== LOC_Os03g12450 (Nup133 nucleoporin family protein, expressed), Oryza sativa ==

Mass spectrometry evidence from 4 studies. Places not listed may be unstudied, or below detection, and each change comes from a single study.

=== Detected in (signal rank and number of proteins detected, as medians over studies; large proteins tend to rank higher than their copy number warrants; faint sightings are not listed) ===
cultured cells — rank 990 of 1900 (1 study)
leaf — rank 1800 of 4500 (2 studies, 1700 to 1900)
leaf (Oryza sativa with Magnaporthe oryzae) — rank 1600 of 2300 (1 study)
shoot — rank 3000 of 4300 (1 study)